Title: Metabolites in mouse bone marrow-derived macrophages from control mice (reversed-phase LC-MS, positive mode)

Macrophages were differentiated for five days with M-CSF from femoral bone marrow of control mice. They were cultured in DMEM with fetal bovine serum, glutamine, non-essential amino acids and pyruvate. The study protocol describes stimulation with immune complexes for the last six hours of a further day in culture, before methanol/acetonitrile/water extraction and untargeted LC-MS in positive mode.

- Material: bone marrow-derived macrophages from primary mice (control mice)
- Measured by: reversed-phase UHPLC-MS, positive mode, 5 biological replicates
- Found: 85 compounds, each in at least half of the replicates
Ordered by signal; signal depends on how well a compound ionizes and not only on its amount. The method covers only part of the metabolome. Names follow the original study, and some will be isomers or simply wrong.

Creatine; Phosphate; Leucine or Isoleucine; Valine; Arginine; Hypoxanthine; Proline; Methionine; Glutathione; Alanine; Glutamic acid; Carnitine; CAR 2:0; Lysine; Taurine; Tyrosine; Glutamine; Nicotinamide; 5-Oxoproline; Tryptophan; Threonine; Serine; Aspartic acid.
Acetylcholine; Phenylalanine; AMP; Histidine; CAR 3:0; Sphingosine; Glycine; Asparagine; Phosphocreatine; gamma-Oxalocrotonic acid; gamma-Glutamylputrescine; Hypotaurine; Adenosine; Creatinine; 5,6-Dihydrothymine; CAR 16:0; Picolinic acid; Dimethylglycine; Cytosine; Indole; Methionine sulfoxide; gamma-Glutamyl-gamma-aminobutyric acid; Carnosine.
Adenine; gamma-Glutamylalanine; 2',3'-Cyclic CMP; Cysteinylglycine; 5-Hydroxyisouric acid; Ornithine; Guanidoacetic acid; Spermidine; Guanine; Cystine; CAR 6:0; CAR 4:0; Indoxyl; CAR 14:0; Putrescine; Allantoic acid; Pyridoxal; Citrulline; CAR 5:1; NAD+; dAMP; Pantothenic acid; CAR 18:1.
Spermine; trans-4-Hydroxyproline; S-Adenosylmethionine; Phosphoserine; CAR 8:0; Pantetheine 4'-phosphate; 4-Acetamidobutanoic acid; CAR 8:1; CAR 16:1; Hydroxyisovalerylcarnitine; Folic acid; CAR 10:1; Indole-3-acetic acid; 8-Methoxykynurenic acid; CAR 12:1; CAR 14:1.

Creatine, free phosphate and branched-chain amino acids dominate, with glutathione, carnitine and acetylcarnitine also abundant. A series of acylcarnitines of different chain lengths is detected at lower levels. Many amino acids are supplied by the medium, so their intracellular levels partly reflect uptake.